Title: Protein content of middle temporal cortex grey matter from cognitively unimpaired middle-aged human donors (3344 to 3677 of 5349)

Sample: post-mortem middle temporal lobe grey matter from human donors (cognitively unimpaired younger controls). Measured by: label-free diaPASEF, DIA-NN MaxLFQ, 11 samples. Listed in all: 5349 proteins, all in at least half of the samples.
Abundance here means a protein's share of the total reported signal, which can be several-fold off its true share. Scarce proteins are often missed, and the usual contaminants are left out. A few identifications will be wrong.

TRAPPC2 Trafficking protein particle complex subunit 2 [P0DI81]	22 ppm
CDK16 Cyclin-dependent kinase 16 [Q00536]	22 ppm
SMARCA2 SWI/SNF-related matrix-associated actin-dependent regulator of chromatin subfamily A member 2 [P51531]	22 ppm
JAKMIP3 Janus kinase and microtubule-interacting protein 3 [Q5VZ66]	22 ppm
SERINC1 Serine incorporator 1 [Q9NRX5]	22 ppm
LPCAT1 Lysophosphatidylcholine acyltransferase 1 [Q8NF37]	22 ppm
MRPL58 Large ribosomal subunit protein mL62 [Q14197]	22 ppm
LRPAP1 Alpha-2-macroglobulin receptor-associated protein [P30533]	22 ppm
REPS2 RalBP1-associated Eps domain-containing protein 2 [Q8NFH8]	22 ppm
SHROOM3 Protein Shroom3 [Q8TF72]	22 ppm
HSD17B11 Estradiol 17-beta-dehydrogenase 11 [Q8NBQ5]	22 ppm
MYCBP2 Isoform of O75592, RCR-type E3 ubiquitin transferase [A0A804HIR9]	22 ppm
DDHD1 Phospholipase DDHD1 [Q8NEL9]	22 ppm
BRCC3 Lys-63-specific deubiquitinase BRCC36 [P46736]	22 ppm
FBXL20 F-box/LRR-repeat protein 20 [Q96IG2]	22 ppm
RETSAT All-trans-retinol 13,14-reductase [Q6NUM9]	22 ppm
AARS2 Alanine--tRNA ligase, mitochondrial [Q5JTZ9]	22 ppm
HIP1 Huntingtin-interacting protein 1 [O00291]	22 ppm
KGD4 Alpha-ketoglutarate dehydrogenase component 4 [P82909]	22 ppm
NUP88 Nuclear pore complex protein Nup88 [Q99567]	22 ppm
UPF2 Regulator of nonsense transcripts 2 [Q9HAU5]	22 ppm
OGFRL1 Opioid growth factor receptor-like protein 1 [Q5TC84]	22 ppm
FGF1 Fibroblast growth factor 1 [P05230]	22 ppm
KIFC2 Isoform of Q96AC6, Kinesin-like protein [A0A2R8Y870]	22 ppm
CARS2 Probable cysteine--tRNA ligase, mitochondrial [Q9HA77]	22 ppm
DMXL1 DmX-like protein 1 [Q9Y485]	22 ppm
SRSF10 Serine/arginine-rich splicing factor 10 [O75494]	22 ppm
CBR4 3-oxoacyl-[acyl-carrier-protein] reductase [Q8N4T8]	22 ppm
SCG2 Secretogranin-2 [P13521]	22 ppm
TOMM34 Mitochondrial import receptor subunit TOM34 [Q15785]	22 ppm
QTRT1 Queuine tRNA-ribosyltransferase catalytic subunit 1 [Q9BXR0]	22 ppm
ITIH5 Inter-alpha-trypsin inhibitor heavy chain H5 [Q86UX2]	22 ppm
EIF2B1 Translation initiation factor eIF2B subunit alpha [Q14232]	22 ppm
PUDP Pseudouridine-5'-phosphatase [Q08623]	22 ppm
PNPO Pyridoxine-5'-phosphate oxidase [Q9NVS9]	22 ppm
APEX1 DNA repair nuclease/redox regulator APEX1 [P27695]	22 ppm
EIF5B Eukaryotic translation initiation factor 5B [O60841]	22 ppm
RPL37A Large ribosomal subunit protein eL43 [P61513]	22 ppm
C12orf57 Protein C10 [Q99622]	22 ppm
HSPB8 Heat shock protein beta-8 [Q9UJY1]	22 ppm
DDRGK1 DDRGK domain-containing protein 1 [Q96HY6]	22 ppm
FAM171A1 Protein FAM171A1 [Q5VUB5]	22 ppm
TST Thiosulfate sulfurtransferase [Q16762]	22 ppm
DESI1 Desumoylating isopeptidase 1 [Q6ICB0]	22 ppm
TRAPPC2L Trafficking protein particle complex subunit 2-like protein [Q9UL33]	22 ppm
TOR1A Torsin-1A [O14656]	21 ppm
STRADA STE20-related kinase adapter protein alpha [Q7RTN6]	21 ppm
MRPL39 Large ribosomal subunit protein mL39 [Q9NYK5]	21 ppm
MACROD1 Isoform of Q9BQ69, Mono-ADP ribosylhydrolase 1 [A0A6Q8PH91]	21 ppm
BLTP1 Bridge-like lipid transfer protein family member 1 [Q2LD37]	21 ppm
ARMH3 Armadillo-like helical domain-containing protein 3 [Q5T2E6]	21 ppm
SPIRE1 Protein spire homolog 1 [Q08AE8]	21 ppm
FKBP15 FK506-binding protein 15 [Q5T1M5]	21 ppm
C1QL3 Complement C1q-like protein 3 [Q5VWW1]	21 ppm
PSD2 PH and SEC7 domain-containing protein 2 [Q9BQI7]	21 ppm
SEL1L Protein sel-1 homolog 1 [Q9UBV2]	21 ppm
SERPINB1 Leukocyte elastase inhibitor [P30740]	21 ppm
TMEM9B Transmembrane protein 9B [Q9NQ34]	21 ppm
CUL9 Cullin-9 [Q8IWT3]	21 ppm
NXF1 Nuclear RNA export factor 1 [Q9UBU9]	21 ppm
ORMDL3 ORM1-like protein 3 [Q8N138]	21 ppm
LAMA5 Laminin subunit alpha-5 [O15230]	21 ppm
RPL36AL Ribosomal protein eL42-like [Q969Q0]	21 ppm
PITPNM2 Membrane-associated phosphatidylinositol transfer protein 2 [Q9BZ72]	21 ppm
TMEM192 Transmembrane protein 192 [Q8IY95]	21 ppm
AFG1L AFG1-like ATPase [Q8WV93]	21 ppm
STK11 Serine/threonine-protein kinase STK11 [Q15831]	21 ppm
ADGRB3 Adhesion G protein-coupled receptor B3 [O60242]	21 ppm
RBSN Rabenosyn-5 [Q9H1K0]	21 ppm
DEGS1 Sphingolipid delta(4)-desaturase DES1 [O15121]	21 ppm
AK2 Adenylate kinase 2, mitochondrial [P54819]	21 ppm
F13A1 Coagulation factor XIII A chain [P00488]	21 ppm
MAGI1 Membrane-associated guanylate kinase, WW and PDZ domain-containing protein 1 [Q96QZ7]	21 ppm
GNG4 Guanine nucleotide-binding protein G(I)/G(S)/G(O) subunit gamma-4 [P50150]	21 ppm
SPON1 Spondin-1 [Q9HCB6]	21 ppm
COX15 Heme A synthase COX15 [Q7KZN9]	21 ppm
CA14 Carbonic anhydrase 14 [Q9ULX7]	21 ppm
RMC1 Regulator of MON1-CCZ1 complex [Q96DM3]	21 ppm
MRPS2 Small ribosomal subunit protein uS2m [Q9Y399]	21 ppm
UBE4B Ubiquitin conjugation factor E4 B [O95155]	21 ppm
CARMIL2 Capping protein, Arp2/3 and myosin-I linker protein 2 [Q6F5E8]	21 ppm
RNPS1 RNA-binding protein with serine-rich domain 1 [Q15287]	21 ppm
TMEM230 Transmembrane protein 230 [Q96A57]	21 ppm
YIF1B Protein YIF1B [Q5BJH7]	21 ppm
RALYL RNA-binding Raly-like protein [Q86SE5]	21 ppm
CLCN7 H(+)/Cl(-) exchange transporter 7 [P51798]	21 ppm
TIMM10 Mitochondrial import inner membrane translocase subunit Tim10 [P62072]	21 ppm
TTC19 Tetratricopeptide repeat protein 19, mitochondrial [Q6DKK2]	21 ppm
ABRACL Costars family protein ABRACL [Q9P1F3]	21 ppm
PTGR1 Prostaglandin reductase 1 [Q14914]	21 ppm
SUMO2 Small ubiquitin-related modifier 2 [P61956]	21 ppm
MARCHF5 E3 ubiquitin-protein ligase MARCHF5 [Q9NX47]	21 ppm
TMEM132A Transmembrane protein 132A [Q24JP5]	21 ppm
DENND4C DENN domain-containing protein 4C [Q5VZ89]	21 ppm
IMPA1 Inositol monophosphatase 1 [P29218]	21 ppm
ABHD14B Putative protein-lysine deacylase ABHD14B [Q96IU4]	21 ppm
LRRTM2 Leucine-rich repeat transmembrane neuronal protein 2 [O43300]	21 ppm
RIN1 Ras and Rab interactor 1 [Q13671]	21 ppm
TRHDE Thyrotropin-releasing hormone-degrading ectoenzyme [Q9UKU6]	21 ppm
MRPL3 Large ribosomal subunit protein uL3m [P09001]	21 ppm
C4B Complement C4-B [P0C0L5]	21 ppm
TEX2 Testis-expressed protein 2 [Q8IWB9]	21 ppm
NAPEPLD N-acyl-phosphatidylethanolamine-hydrolyzing phospholipase D [Q6IQ20]	21 ppm
SH3BGRL Adapter SH3BGRL [O75368]	21 ppm
TECPR1 Tectonin beta-propeller repeat-containing protein 1 [Q7Z6L1]	21 ppm
DEK Protein DEK [P35659]	21 ppm
CCM2 Cerebral cavernous malformations 2 protein [Q9BSQ5]	21 ppm
SAA2-SAA4 SAA2-SAA4 readthrough, SAA2-SAA4 readthrough [A0A096LPE2]	21 ppm
TPM2 Tropomyosin beta chain [P07951]	21 ppm
LUZP1 Leucine zipper protein 1 [Q86V48]	21 ppm
CNNM2 Metal transporter CNNM2 [Q9H8M5]	21 ppm
KAZN Kazrin [Q674X7]	21 ppm
RGS12 Regulator of G-protein signaling 12 [O14924]	21 ppm
GOLGA5 Golgin subfamily A member 5 [Q8TBA6]	21 ppm
FBL rRNA 2'-O-methyltransferase fibrillarin [P22087]	21 ppm
CAV1 Caveolin-1 [Q03135]	21 ppm
CAPG Macrophage-capping protein [P40121]	21 ppm
CDC42BPA Isoform of Q5VT25, non-specific serine/threonine protein kinase [A0A0A0MRJ1]	21 ppm
ERBB4 Receptor tyrosine-protein kinase erbB-4 [Q15303]	21 ppm
STX16 Syntaxin-16 [O14662]	21 ppm
PANK2 Pantothenate kinase 2, mitochondrial [Q9BZ23]	21 ppm
PLEKHA2 Isoform of Q9HB19, Pleckstrin homology domain containing A2 [A0A087WZ32]	21 ppm
SETD7 Histone-lysine N-methyltransferase SETD7 [Q8WTS6]	21 ppm
LRFN3 Leucine-rich repeat and fibronectin type-III domain-containing protein 3 [Q9BTN0]	21 ppm
NAA35 N-alpha-acetyltransferase 35, NatC auxiliary subunit [Q5VZE5]	20 ppm
MAP3K5 Mitogen-activated protein kinase kinase kinase 5 [Q99683]	20 ppm
RBM12 RNA-binding protein 12 [Q9NTZ6]	20 ppm
MMAA Methylmalonic aciduria type A protein, mitochondrial [Q8IVH4]	20 ppm
LRRFIP1 Leucine-rich repeat flightless-interacting protein 1 [Q32MZ4]	20 ppm
ALG2 Alpha-1,3/1,6-mannosyltransferase ALG2 [Q9H553]	20 ppm
CSNK1A1 Casein kinase I isoform alpha [P48729]	20 ppm
EIF2B4 Translation initiation factor eIF2B subunit delta [Q9UI10]	20 ppm
MRPS7 Small ribosomal subunit protein uS7m [Q9Y2R9]	20 ppm
SAFB Scaffold attachment factor B1 [Q15424]	20 ppm
NUMA1 Nuclear mitotic apparatus protein 1 [Q14980]	20 ppm
MINDY1 Ubiquitin carboxyl-terminal hydrolase MINDY-1 [Q8N5J2]	20 ppm
LYST Lysosomal-trafficking regulator [Q99698]	20 ppm
BCAM Basal cell adhesion molecule [P50895]	20 ppm
C2CD2 C2 domain-containing protein 2 [Q9Y426]	20 ppm
RASGRF1 Ras-specific guanine nucleotide-releasing factor 1 [Q13972]	20 ppm
SEC63 Translocation protein SEC63 homolog [Q9UGP8]	20 ppm
CAMSAP1 Calmodulin-regulated spectrin-associated protein 1 [Q5T5Y3]	20 ppm
CDC5L Cell division cycle 5-like protein [Q99459]	20 ppm
G3BP1 Ras GTPase-activating protein-binding protein 1 [Q13283]	20 ppm
PRPF40A Pre-mRNA-processing factor 40 homolog A [O75400]	20 ppm
SUMO1 Small ubiquitin-related modifier 1 [P63165]	20 ppm
MCUR1 Mitochondrial calcium uniporter regulator 1 [Q96AQ8]	20 ppm
GRID1 Glutamate receptor ionotropic, delta-1 [Q9ULK0]	20 ppm
KLHL22 Kelch-like protein 22 [Q53GT1]	20 ppm
PIGT GPI-anchor transamidase component PIGT [Q969N2]	20 ppm
NHLRC2 NHL repeat-containing protein 2 [Q8NBF2]	20 ppm
AP4S1 AP-4 complex subunit sigma-1 [Q9Y587]	20 ppm
UPF3B Regulator of nonsense transcripts 3B [Q9BZI7]	20 ppm
FAM3C Protein FAM3C [Q92520]	20 ppm
KCNIP4 Kv channel-interacting protein 4 [Q6PIL6]	20 ppm
NOVA1 RNA-binding protein Nova-1 [P51513]	20 ppm
NINJ2 Ninjurin-2 [Q9NZG7]	20 ppm
IBA57 Iron-sulfur cluster assembly factor IBA57, mitochondrial [Q5T440]	20 ppm
RTN4IP1 NAD(P)H oxidoreductase RTN4IP1, mitochondrial [Q8WWV3]	20 ppm
TIMM21 Mitochondrial import inner membrane translocase subunit Tim21 [Q9BVV7]	20 ppm
PHKG1 Phosphorylase b kinase gamma catalytic chain, skeletal muscle/heart isoform [Q16816]	20 ppm
CNK3/IPCEF1 CNK3/IPCEF1 fusion protein [G9CGD6]	20 ppm
TIAM1 Rho guanine nucleotide exchange factor TIAM1 [Q13009]	20 ppm
C19orf12 Protein C19orf12 [Q9NSK7]	20 ppm
HDAC11 Histone deacetylase 11 [Q96DB2]	20 ppm
SEC23IP SEC23-interacting protein [Q9Y6Y8]	20 ppm
RASA2 Ras GTPase-activating protein 2 [Q15283]	20 ppm
TCERG1 Transcription elongation regulator 1 [O14776]	20 ppm
HACE1 E3 ubiquitin-protein ligase HACE1 [Q8IYU2]	20 ppm
ARL2BP ADP-ribosylation factor-like protein 2-binding protein [Q9Y2Y0]	20 ppm
SLC16A7 Monocarboxylate transporter 2 [O60669]	20 ppm
PRPF31 U4/U6 small nuclear ribonucleoprotein Prp31 [Q8WWY3]	20 ppm
MAST3 Microtubule-associated serine/threonine-protein kinase 3 [O60307]	20 ppm
PIP5K1A Phosphatidylinositol 4-phosphate 5-kinase type-1 alpha [Q99755]	20 ppm
UBXN4 UBX domain-containing protein 4 [Q92575]	20 ppm
NUP133 Nuclear pore complex protein Nup133 [Q8WUM0]	20 ppm
RANBP2 E3 SUMO-protein ligase RanBP2 [P49792]	20 ppm
HNRNPLL Heterogeneous nuclear ribonucleoprotein L-like [Q8WVV9]	20 ppm
XKR6 XK-related protein 6 [Q5GH73]	20 ppm
MOCS1 Molybdenum cofactor biosynthesis protein 1 [Q9NZB8]	20 ppm
ISOC1 Isochorismatase domain-containing protein 1 [Q96CN7]	20 ppm
HTATSF1 17S U2 SnRNP complex component HTATSF1 [O43719]	20 ppm
TFCP2 Alpha-globin transcription factor CP2 [Q12800]	20 ppm
ERLIN1 Erlin-1 [O75477]	20 ppm
LGALS3 Galectin-3 [P17931]	20 ppm
GFPT1 Glutamine--fructose-6-phosphate aminotransferase [isomerizing] 1 [Q06210]	20 ppm
FOXRED1 FAD-dependent oxidoreductase domain-containing protein 1 [Q96CU9]	20 ppm
MAP2K7 Dual specificity mitogen-activated protein kinase kinase 7 [O14733]	20 ppm
SEH1L Nucleoporin SEH1 [Q96EE3]	20 ppm
SLC25A44 Solute carrier family 25 member 44 [Q96H78]	20 ppm
STT3B Dolichyl-diphosphooligosaccharide--protein glycosyltransferase subunit STT3B [Q8TCJ2]	20 ppm
BSDC1 BSD domain-containing protein 1 [Q9NW68]	20 ppm
DFFA DNA fragmentation factor subunit alpha [O00273]	20 ppm
SOD3 Extracellular superoxide dismutase [Cu-Zn] [P08294]	20 ppm
TSPO Translocator protein [P30536]	20 ppm
UBE2I SUMO-conjugating enzyme UBC9 [P63279]	20 ppm
ATG4B Cysteine protease ATG4B [Q9Y4P1]	20 ppm
TP53BP2 Apoptosis-stimulating of p53 protein 2 [Q13625]	20 ppm
OPHN1 Isoform of O60890, Oligophrenin-1 [A0A7P0Z4E9]	19 ppm
PSEN1 Presenilin-1 [P49768]	19 ppm
PDE4B 3',5'-cyclic-AMP phosphodiesterase 4B [Q07343]	19 ppm
KATNB1 Katanin p80 WD40 repeat-containing subunit B1 [Q9BVA0]	19 ppm
PCDHGC5 Protocadherin gamma-C5 [Q9Y5F6]	19 ppm
ACSF2 Medium-chain acyl-CoA ligase ACSF2, mitochondrial [Q96CM8]	19 ppm
PDPR Pyruvate dehydrogenase phosphatase regulatory subunit, mitochondrial [Q8NCN5]	19 ppm
EFNB3 Ephrin-B3 [Q15768]	19 ppm
VAMP3 Vesicle-associated membrane protein 3 [Q15836]	19 ppm
CARNS1 Carnosine synthase 1 [A5YM72]	19 ppm
EVI5L EVI5-like protein [Q96CN4]	19 ppm
GUCY1A1 Guanylate cyclase soluble subunit alpha-1 [Q02108]	19 ppm
YIPF4 Protein YIPF4 [Q9BSR8]	19 ppm
SEC16A Protein transport protein Sec16A [O15027]	19 ppm
NCK1 SH2/SH3 adapter protein NCK1 [P16333]	19 ppm
CUL4A Cullin-4A [Q13619]	19 ppm
DOCK7 Dedicator of cytokinesis protein 7 [Q96N67]	19 ppm
CYB5A Cytochrome b5 [P00167]	19 ppm
GRM7 Metabotropic glutamate receptor 7 [Q14831]	19 ppm
AIFM3 Apoptosis-inducing factor 3 [Q96NN9]	19 ppm
TMEM222 Transmembrane protein 222 [Q9H0R3]	19 ppm
CEP41 Centrosomal protein of 41 kDa [Q9BYV8]	19 ppm
FCER1G High affinity immunoglobulin epsilon receptor subunit gamma [P30273]	19 ppm
PPA2 Inorganic pyrophosphatase 2, mitochondrial [Q9H2U2]	19 ppm
MPI Mannose-6-phosphate isomerase [P34949]	19 ppm
BCAR1 Breast cancer anti-estrogen resistance protein 1 [P56945]	19 ppm
YBX1 Y-box-binding protein 1 [P67809]	19 ppm
VPS37A Vacuolar protein sorting-associated protein 37A [Q8NEZ2]	19 ppm
ABHD6 Monoacylglycerol lipase ABHD6 [Q9BV23]	19 ppm
GNA12 Guanine nucleotide-binding protein subunit alpha-12 [Q03113]	19 ppm
RAB3D Ras-related protein Rab-3D [O95716]	19 ppm
LZTS1 Leucine zipper putative tumor suppressor 1 [Q9Y250]	19 ppm
SARM1 NAD(+) hydrolase SARM1 [Q6SZW1]	19 ppm
MARK3 MAP/microtubule affinity-regulating kinase 3 [P27448]	19 ppm
ULK3 Serine/threonine-protein kinase ULK3 [Q6PHR2]	19 ppm
ABCD2 ATP-binding cassette sub-family D member 2 [Q9UBJ2]	19 ppm
GRIP1 Glutamate receptor-interacting protein 1 [Q9Y3R0]	19 ppm
ARIH1 E3 ubiquitin-protein ligase ARIH1 [Q9Y4X5]	19 ppm
PSME3 Proteasome activator complex subunit 3 [P61289]	19 ppm
F3 Tissue factor [P13726]	19 ppm
ISCA2 Iron-sulfur cluster assembly 2 homolog, mitochondrial [Q86U28]	19 ppm
PPIF Peptidyl-prolyl cis-trans isomerase F, mitochondrial [P30405]	19 ppm
CLCN4 H(+)/Cl(-) exchange transporter 4 [P51793]	19 ppm
KCNA4 Potassium voltage-gated channel subfamily A member 4 [P22459]	19 ppm
RPS29 Small ribosomal subunit protein uS14 [P62273]	19 ppm
SH3PXD2A SH3 and PX domain-containing protein 2A [Q5TCZ1]	19 ppm
TTC9C Tetratricopeptide repeat protein 9C [Q8N5M4]	19 ppm
PLCXD3 PI-PLC X domain-containing protein 3 [Q63HM9]	19 ppm
ZDHHC20 Palmitoyltransferase ZDHHC20 [Q5W0Z9]	19 ppm
CABLES1 CDK5 and ABL1 enzyme substrate 1 [Q8TDN4]	19 ppm
COL6A1 Collagen alpha-1(VI) chain [P12109]	19 ppm
FBXO3 F-box only protein 3 [Q9UK99]	19 ppm
SERPINI1 Neuroserpin [Q99574]	19 ppm
IFIT5 Interferon-induced protein with tetratricopeptide repeats 5 [Q13325]	19 ppm
PTPN1 Tyrosine-protein phosphatase non-receptor type 1 [P18031]	19 ppm
PPM1L Protein phosphatase 1L [Q5SGD2]	19 ppm
PEF1 Peflin [Q9UBV8]	19 ppm
PLPPR4 Phospholipid phosphatase-related protein type 4 [Q7Z2D5]	19 ppm
DDI2 Protein DDI1 homolog 2 [Q5TDH0]	19 ppm
MRPL17 Large ribosomal subunit protein bL17m [Q9NRX2]	19 ppm
OSCP1 Protein OSCP1 [Q8WVF1]	19 ppm
NUDT16 U8 snoRNA-decapping enzyme [Q96DE0]	19 ppm
OGFR Opioid growth factor receptor [Q9NZT2]	19 ppm
CTPS2 CTP synthase 2 [Q9NRF8]	19 ppm
BORCS5 BLOC-1-related complex subunit 5 [Q969J3]	19 ppm
TOP1 DNA topoisomerase 1 [P11387]	19 ppm
CPNE8 Copine-8 [Q86YQ8]	19 ppm
CCDC43 Coiled-coil domain-containing protein 43 [Q96MW1]	19 ppm
UNC5A Netrin receptor UNC5A [Q6ZN44]	19 ppm
ACTL6B Actin-like protein 6B [O94805]	19 ppm
USP47 Ubiquitin carboxyl-terminal hydrolase 47 [Q96K76]	19 ppm
PPIH Peptidyl-prolyl cis-trans isomerase H [O43447]	19 ppm
PAK5 Serine/threonine-protein kinase PAK 5 [Q9P286]	19 ppm
PACSIN3 Protein kinase C and casein kinase substrate in neurons protein 3 [Q9UKS6]	19 ppm
RIMS4 Regulating synaptic membrane exocytosis protein 4 [Q9H426]	19 ppm
PGAM4 Probable phosphoglycerate mutase 4 [Q8N0Y7]	19 ppm
GNPDA2 Glucosamine-6-phosphate deaminase 2 [Q8TDQ7]	19 ppm
MIOS GATOR2 complex protein MIOS [Q9NXC5]	19 ppm
PBDC1 Protein PBDC1 [Q9BVG4]	19 ppm
SLC25A51 Mitochondrial nicotinamide adenine dinucleotide transporter SLC25A51 [Q9H1U9]	19 ppm
WDR11 WD repeat-containing protein 11 [Q9BZH6]	19 ppm
CBX1 Chromobox protein homolog 1 [P83916]	19 ppm
CDH4 Cadherin-4 [P55283]	19 ppm
ENAH Protein enabled homolog [Q8N8S7]	19 ppm
ZNRF2 E3 ubiquitin-protein ligase ZNRF2 [Q8NHG8]	19 ppm
DNAJB14 DnaJ homolog subfamily B member 14 [Q8TBM8]	19 ppm
MRPL24 Large ribosomal subunit protein uL24m [Q96A35]	19 ppm
HTATIP2 Protein HTATIP2 [Q9BUP3]	19 ppm
SEMA7A Semaphorin-7A [O75326]	19 ppm
PLPP1 Phospholipid phosphatase 1 [O14494]	19 ppm
DAGLB Diacylglycerol lipase-beta [Q8NCG7]	19 ppm
SH2D5 SH2 domain-containing protein 5 [Q6ZV89]	18 ppm
GBA2 Non-lysosomal glucosylceramidase [Q9HCG7]	18 ppm
MAP4K2 Mitogen-activated protein kinase kinase kinase kinase 2 [Q12851]	18 ppm
NCBP1 Nuclear cap-binding protein subunit 1 [Q09161]	18 ppm
GTPBP1 GTP-binding protein 1 [O00178]	18 ppm
MERTK Tyrosine-protein kinase Mer [Q12866]	18 ppm
TERF2IP Telomeric repeat-binding factor 2-interacting protein 1 [Q9NYB0]	18 ppm
GAR1 H/ACA ribonucleoprotein complex subunit 1 [Q9NY12]	18 ppm
IDE Isoform of P14735, Insulin degrading enzyme [A0A3B3ISG5]	18 ppm
FAM114A2 Protein FAM114A2 [Q9NRY5]	18 ppm
CLCC1 Chloride channel CLIC-like protein 1 [Q96S66]	18 ppm
NIPA1 Magnesium transporter NIPA1 [Q7RTP0]	18 ppm
CRYZL1 Quinone oxidoreductase-like protein 1 [O95825]	18 ppm
ZW10 Centromere/kinetochore protein zw10 homolog [O43264]	18 ppm
NDUFAF5 Arginine-hydroxylase NDUFAF5, mitochondrial [Q5TEU4]	18 ppm
SUPT16H FACT complex subunit SPT16 [Q9Y5B9]	18 ppm
SLMAP Sarcolemmal membrane-associated protein [Q14BN4]	18 ppm
AACS Acetoacetyl-CoA synthetase [Q86V21]	18 ppm
PDCD4 Programmed cell death protein 4 [Q53EL6]	18 ppm
ATE1 Arginyl-tRNA--protein transferase 1 [O95260]	18 ppm
USP24 Ubiquitin carboxyl-terminal hydrolase 24 [Q9UPU5]	18 ppm
RASA3 Ras GTPase-activating protein 3 [Q14644]	18 ppm
PIK3CA Phosphatidylinositol 4,5-bisphosphate 3-kinase catalytic subunit alpha isoform [P42336]	18 ppm
SEC11A Signal peptidase complex catalytic subunit SEC11A [P67812]	18 ppm
PHLDB1 Pleckstrin homology-like domain family B member 1 [Q86UU1]	18 ppm
CSNK1G1 Casein kinase I isoform gamma-1 [Q9HCP0]	18 ppm
S100A8 Protein S100-A8 [P05109]	18 ppm
ABCB1 ATP-dependent translocase ABCB1 [P08183]	18 ppm
VAMP4 Vesicle-associated membrane protein 4 [O75379]	18 ppm
ACE Angiotensin-converting enzyme [P12821]	18 ppm
SPRYD4 SPRY domain-containing protein 4 [Q8WW59]	18 ppm
DNAJC3 DnaJ homolog subfamily C member 3 [Q13217]	18 ppm
NLRX1 NLR family member X1 [Q86UT6]	18 ppm
GAN Gigaxonin [Q9H2C0]	18 ppm
RNF123 E3 ubiquitin-protein ligase RNF123 [Q5XPI4]	18 ppm
CC2D1B Coiled-coil and C2 domain-containing protein 1B [Q5T0F9]	18 ppm
CCS Copper chaperone for superoxide dismutase [O14618]	18 ppm
KIAA0930 Uncharacterized protein KIAA0930 [Q6ICG6]	18 ppm
POLR2E DNA-directed RNA polymerases I, II, and III subunit RPABC1 [P19388]	18 ppm
CDH20 Cadherin-20 [Q9HBT6]	18 ppm
SELENOT Thioredoxin reductase-like selenoprotein T [P62341]	18 ppm
RAPH1 Isoform of Q70E73, Ras association (RalGDS/AF-6) and pleckstrin homology domains 1 [C9K0J5]	18 ppm
CBX5 Chromobox protein homolog 5 [P45973]	18 ppm
MIA3 Transport and Golgi organization protein 1 homolog [Q5JRA6]	18 ppm
ACOX3 Peroxisomal acyl-coenzyme A oxidase 3 [O15254]	18 ppm